5573342 (Uncharacterized protein) in Aedes aegypti [A0A6I8TJC7]

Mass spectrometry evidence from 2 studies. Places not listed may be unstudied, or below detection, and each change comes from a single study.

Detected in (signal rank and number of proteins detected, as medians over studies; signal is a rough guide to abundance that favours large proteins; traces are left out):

  embryo (Aedes aegypti with Wolbachia pipientis) [#3 of 1000 (1 study)]

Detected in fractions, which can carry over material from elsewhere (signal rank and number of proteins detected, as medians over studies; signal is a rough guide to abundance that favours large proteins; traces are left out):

  ovarian follicle, eggshell [#1 of 220 (1 study)]

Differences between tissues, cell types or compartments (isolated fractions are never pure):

  Aedes aegypti | early embryo vs testis | 2200-fold higher (n=3)